# DSC2 – Desmocollin-2, Bos taurus [P33545]

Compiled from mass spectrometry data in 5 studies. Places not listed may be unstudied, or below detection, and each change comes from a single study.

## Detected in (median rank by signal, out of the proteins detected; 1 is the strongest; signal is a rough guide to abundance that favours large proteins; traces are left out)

• rumen epithelium | rank 130 of 3000 (1 study)
• submandibular gland | rank 1200 of 3100 (1 study)
• blastocyst | rank 1400 of 2300 (1 study)

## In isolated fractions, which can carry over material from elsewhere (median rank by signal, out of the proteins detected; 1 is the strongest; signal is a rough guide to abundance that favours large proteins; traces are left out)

• heart, mitochondria | rank 550 of 3500 (1 study)

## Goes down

• heat inactivation after EV depletion vs heat inactivation before EV depletion [small extracellular vesicles isolated by ultracentrifugation from foetal bovine serum]: 2.2x (n=3)